**Pseudomonas putida dbpA, ATP-dependent RNA helicase DbpA [Q88D75]**

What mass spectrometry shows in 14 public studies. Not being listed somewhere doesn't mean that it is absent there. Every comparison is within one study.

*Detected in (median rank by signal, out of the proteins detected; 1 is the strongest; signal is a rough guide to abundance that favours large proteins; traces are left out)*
cultured cells — rank 1100 of 2100 (14 studies, middle half 760 to 1300)

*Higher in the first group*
p-coumarate added to D-alanine and L-malate vs D-alanine and L-malate alone, in engineered Pseudomonas putida KT2440 strain grown in M9 minimal medium: 1.6x (n=3)

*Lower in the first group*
acetate vs glucose as carbon source, in Pseudomonas putida KT2440 wild-type strain cultures: 2.6x (n=3)
2 g/L isoprenol vs glucose, in Pseudomonas putida KT2440 wild-type cells carrying plasmid pTE518: 7.2x (n=2)
48 h vs 8 h in tubes, in Pseudomonas putida KT2440 engineered strain 2595: 1.9x (n=3)
CRISPRi PP_0813+PP_0814+PP_0815 vs control strain, in Pseudomonas putida KT2440 CRISPRi strains engineered for isoprenol production: 1.6x (n=3)